## Schizosaccharomyces pombe SPBC1271.04c Probable deoxyhypusine synthase [O94337]

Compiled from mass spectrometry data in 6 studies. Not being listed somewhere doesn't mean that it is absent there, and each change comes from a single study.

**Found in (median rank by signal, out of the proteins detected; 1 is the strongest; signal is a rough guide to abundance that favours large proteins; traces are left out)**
cultured cells | no. 610 of 1800 (4 studies, 440 to 1100)

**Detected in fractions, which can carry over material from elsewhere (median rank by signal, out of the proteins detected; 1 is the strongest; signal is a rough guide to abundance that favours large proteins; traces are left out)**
cultured cells, culture medium | no. 540 of 2800 (1 study)

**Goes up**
phosphate starvation for 12 h vs phosphate-replete medium — culture medium of Schizosaccharomyces pombe cells grown in defined synthetic medium for 12 h — 1.6x (n=3)

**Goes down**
phosphate-free medium for 4 h vs before starvation — Schizosaccharomyces pombe whole-cell lysates — 1.4x
phosphate-free medium for 8 h vs before starvation — Schizosaccharomyces pombe whole-cell lysates — 1.9x
phosphate-free medium for 12 h vs before starvation — Schizosaccharomyces pombe whole-cell lysates — 2.2x
phosphate-free medium for 24 h vs before starvation — Schizosaccharomyces pombe whole-cell lysates — 2.9x